# VRK1 knockdown and nuclear phosphosites in human U2OS osteosarcoma cells under hydrogen peroxide

U2OS cells were depleted of the chromatin kinase VRK1 with either of two siRNAs, or given a non-targeting siRNA. Both were then exposed to 200 µM hydrogen peroxide for 30 min. Phosphopeptides from nuclear lysates were enriched by Fe(III) affinity chromatography and measured label-free. VRK1 phosphorylates histones and DNA damage response proteins and is thought to help remodel chromatin after damage.

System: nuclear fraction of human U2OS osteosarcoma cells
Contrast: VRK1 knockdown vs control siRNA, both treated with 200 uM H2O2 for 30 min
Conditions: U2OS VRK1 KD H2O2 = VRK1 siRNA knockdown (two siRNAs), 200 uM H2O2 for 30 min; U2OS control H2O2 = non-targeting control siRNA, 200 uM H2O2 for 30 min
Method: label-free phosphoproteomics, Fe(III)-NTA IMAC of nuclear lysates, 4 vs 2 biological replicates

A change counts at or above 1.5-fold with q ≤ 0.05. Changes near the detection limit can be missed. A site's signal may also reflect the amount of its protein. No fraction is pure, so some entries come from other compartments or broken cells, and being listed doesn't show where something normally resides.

Of 4506 phosphorylation sites tested, none was higher and 1 lower in “U2OS VRK1 KD H2O2” than in “U2OS control H2O2”.

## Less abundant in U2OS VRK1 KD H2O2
RNPS1 S251, RNA-binding protein with serine-rich domain 1 [Q15287] [11-fold, 4/4 agree, q=0.004]

The one site that passes the test is S251 of RNPS1, a splicing regulator associated with the exon junction complex. It falls about ten-fold in VRK1-depleted cells.